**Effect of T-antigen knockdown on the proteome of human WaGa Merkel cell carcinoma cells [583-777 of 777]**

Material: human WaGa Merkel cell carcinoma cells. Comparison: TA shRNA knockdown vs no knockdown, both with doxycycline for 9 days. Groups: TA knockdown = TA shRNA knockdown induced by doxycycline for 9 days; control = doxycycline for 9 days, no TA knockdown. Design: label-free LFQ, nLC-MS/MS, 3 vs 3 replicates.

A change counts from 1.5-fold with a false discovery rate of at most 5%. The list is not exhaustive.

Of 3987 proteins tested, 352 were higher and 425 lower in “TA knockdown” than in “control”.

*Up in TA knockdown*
RPP38: 1.6-fold, q=0.05; FXN: 1.6-fold, q=0.02; GOT2: 1.6-fold, q=0.0005; ALAD: 1.6-fold, q=0.04; PAXX: 1.6-fold, q=0.007; MTFR1L: 1.6-fold, q=0.02; HADHB: 1.6-fold, q=0.002; GPATCH8: 1.6-fold, q=0.007; GAR1: 1.6-fold, q=0.006; SLC29A1: 1.6-fold, q=0.008; MTHFD1L: 1.6-fold, q=0.007; COQ6: 1.6-fold, q=0.004; HK1: 1.6-fold, q=0.0004; GOLPH3: 1.6-fold, q=0.05; ATP5F1D: 1.6-fold, q=0.001; SEPHS2: 1.6-fold, q=0.007; UQCC1: 1.6-fold, q=0.003; SNCG: 1.6-fold, q=0.007; OCIAD2: 1.6-fold, q=0.005; HIRA: 1.6-fold, q=0.01; SERPINI1: 1.6-fold, q=0.02; QDPR: 1.6-fold, q=0.002; TEX10: 1.6-fold, q=0.006; ATRN: 1.6-fold, q=0.02.
INTS5: 1.6-fold, q=0.004; C8orf82: 1.6-fold, q=0.01; CD9: 1.6-fold, q=0.03; CDCP1: 1.6-fold, q=0.007; BRI3BP: 1.6-fold, q=0.04; RUNDC3A: 1.6-fold, q=0.01; WDR18: 1.6-fold, q=0.002; BCKDHB: 1.6-fold, q=0.005; NFIX: 1.6-fold, q=0.04; PELP1: 1.6-fold, q=0.002; RIOX1: 1.6-fold, q=0.007; NEDD8: 1.6-fold, q=0.03; UBA3: 1.6-fold, q=0.001; PSPC1: 1.6-fold, q=0.0004; TXNRD2: 1.6-fold, q=0.009; CALB1: 1.6-fold, q=0.006; MRPL21: 1.6-fold, q=0.01; STEAP3: 1.6-fold, q=0.003; COQ9: 1.6-fold, q=0.009; LHPP: 1.5-fold, q=0.02; CHCHD6: 1.5-fold, q=0.05; DHRS7: 1.5-fold, q=0.005; MOB2: 1.5-fold, q=0.04; VWA5B2: 1.5-fold, q=0.02.
UROD: 1.5-fold, q=0.009; PEX11B: 1.5-fold, q=0.005; PKHD1L1: 1.5-fold, q=0.03; DBT: 1.5-fold, q=0.006; HIBADH: 1.5-fold, q=0.003; PSMD5: 1.5-fold, q=0.0008; POLR3B: 1.5-fold, q=0.02; AHNAK2: 1.5-fold, q=0.004; ERGIC1: 1.5-fold, q=0.03; COX5B: 1.5-fold, q=0.03; LETM1: 1.5-fold, q=0.0008; INTS6: 1.5-fold, q=0.02; ACAA1: 1.5-fold, q=0.02; TMEM43: 1.5-fold, q=0.002; AK1: 1.5-fold, q=0.002; NDUFA10: 1.5-fold, q=0.01; NDUFA13: 1.5-fold, q=0.02; DNAJC11: 1.5-fold, q=0.002; GSTT2/GSTT2B: 1.5-fold, q=0.04; RBM19: 1.5-fold, q=0.02; SLTM: 1.5-fold, q=0.002; RHOT1: 1.5-fold, q=0.003; CSRP1: 1.5-fold, q=0.02; LMAN2L: 1.5-fold, q=0.02.
BRSK2/BRSK1: 1.5-fold, q=0.02; PCYOX1: 1.5-fold, q=0.002; MTX2: 1.5-fold, q=0.01; NCDN: 1.5-fold, q=0.004; LAMTOR3: 1.5-fold, q=0.01; PDK1: 1.5-fold, q=0.04; SELENOF: 1.5-fold, q=0.008; TMEM50A: 1.5-fold, q=0.05; PDXK: 1.5-fold, q=0.004; GLB1: 1.5-fold, q=0.02; SLC25A33/SLC25A36: 1.5-fold, q=0.02; PSMF1: 1.5-fold, q=0.004; INTS10: 1.5-fold, q=0.02; BCKDHA: 1.5-fold, q=0.002; AP3S2: 1.5-fold, q=0.04.

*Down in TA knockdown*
EED: 1.6-fold, q=0.003; PIK3C2A: 1.6-fold, q=0.02; SLC7A1: 1.6-fold, q=0.03; PARP2: 1.6-fold, q=0.03; AARS1: 1.6-fold, q=0.002; PSPH: 1.6-fold, q=0.05; TUBB3: 1.6-fold, q=0.003; VBP1: 1.6-fold, q=0.001; PRORP: 1.6-fold, q=0.02; TAGLN3: 1.6-fold, q=0.005; FAM20B: 1.6-fold, q=0.01; HSPA2: 1.6-fold, q=0.0003; IMPDH2: 1.6-fold, q=0.0005; FSD1: 1.6-fold, q=0.002; FNBP1L: 1.6-fold, q=0.02; FRYL: 1.6-fold, q=0.007; ZW10: 1.6-fold, q=0.002; TUBA1C: 1.6-fold, q=0.001; BRK1: 1.6-fold, q=0.004; CAPRIN1: 1.6-fold, q=0.01.
CARHSP1: 1.6-fold, q=0.003; CPNE3: 1.6-fold, q=0.002; SMC5: 1.6-fold, q=0.05; RACK1: 1.6-fold, q=0.003; OAS3: 1.6-fold, q=0.002; PRTFDC1: 1.6-fold, q=0.005; HSPH1: 1.6-fold, q=0.0007; EIF5: 1.6-fold, q=0.001; PAK2: 1.6-fold, q=0.0008; CD2AP: 1.6-fold, q=0.003; PRKCSH: 1.6-fold, q=0.02; STAT1: 1.6-fold, q=0.005; CEP170: 1.6-fold, q=0.007; PACSIN2: 1.6-fold, q=0.002; GLMN: 1.6-fold, q=0.01; ITGB1: 1.6-fold, q=0.002; ZCCHC8: 1.6-fold, q=0.003; BAZ1A: 1.6-fold, q=0.005; ELF2: 1.6-fold, q=0.006; TFB1M: 1.6-fold, q=0.02.
PFKP: 1.6-fold, q=0.001; IPO9: 1.6-fold, q=0.009; DNAJC9: 1.6-fold, q=0.004; KIF21A: 1.6-fold, q=0.008; RXRB/RXRA: 1.6-fold, q=0.01; GSPT1/GSPT2: 1.6-fold, q=0.005; HDAC2: 1.6-fold, q=0.03; DTYMK: 1.6-fold, q=0.003; MNX1: 1.6-fold, q=0.02; RIPK1: 1.6-fold, q=0.007; RAB27A: 1.6-fold, q=0.01; EXOSC9: 1.6-fold, q=0.004; STAM: 1.6-fold, q=0.007; EIF2AK2: 1.6-fold, q=0.005; RPL5: 1.6-fold, q=0.01; PITPNB: 1.6-fold, q=0.0008; GAPDH: 1.6-fold, q=0.01; PAFAH1B3: 1.6-fold, q=0.002; ARHGEF2: 1.5-fold, q=0.003; MSH2: 1.5-fold, q=0.0006.
RNASEH2B: 1.5-fold, q=0.03; MAP4K5: 1.5-fold, q=0.01; DYNLT1: 1.5-fold, q=0.006; PKM: 1.5-fold, q=0.0008; TRAPPC6B: 1.5-fold, q=0.02; TFRC: 1.5-fold, q=0.0007; TELO2: 1.5-fold, q=0.02; CDV3: 1.5-fold, q=0.04; PRDM2: 1.5-fold, q=0.03; ARPC1A: 1.5-fold, q=0.01; ASF1A: 1.5-fold, q=0.02; NPM1: 1.5-fold, q=0.03; HINT1: 1.5-fold, q=0.008; TM9SF4: 1.5-fold, q=0.006; CHRAC1: 1.5-fold, q=0.05; DNAJC13: 1.5-fold, q=0.02; ENOX2: 1.5-fold, q=0.01; GON7: 1.5-fold, q=0.02; SEPTIN2: 1.5-fold, q=0.002; SPTBN1: 1.5-fold, q=0.002.
RTN4: 1.5-fold, q=0.004; PFN1: 1.5-fold, q=0.0005; PSMD10: 1.5-fold, q=0.03; UBE4B: 1.5-fold, q=0.009; CCT6A: 1.5-fold, q=0.0008; ELAVL2: 1.5-fold, q=0.007; GMPS: 1.5-fold, q=0.0007; BSG: 1.5-fold, q=0.05; PPP1R12A: 1.5-fold, q=0.01; METAP1: 1.5-fold, q=0.03; PNP: 1.5-fold, q=0.002; SUZ12: 1.5-fold, q=0.02; SEC63: 1.5-fold, q=0.001; PTBP1: 1.5-fold, q=0.005; HSPBP1: 1.5-fold, q=0.004; SEPTIN11: 1.5-fold, q=0.02; MACF1: 1.5-fold, q=0.02; PFDN2: 1.5-fold, q=0.02; FEN1: 1.5-fold, q=0.002; HMCES: 1.5-fold, q=0.04.
GAPVD1: 1.5-fold, q=0.006; CCT5: 1.5-fold, q=0.0004; GDI2: 1.5-fold, q=0.0007; TUBGCP2: 1.5-fold, q=0.004; DCK: 1.5-fold, q=0.01; SNRPG/SNRPGP15: 1.5-fold, q=0.01; NUP43: 1.5-fold, q=0.04; TUBG1/TUBG2: 1.5-fold, q=0.004.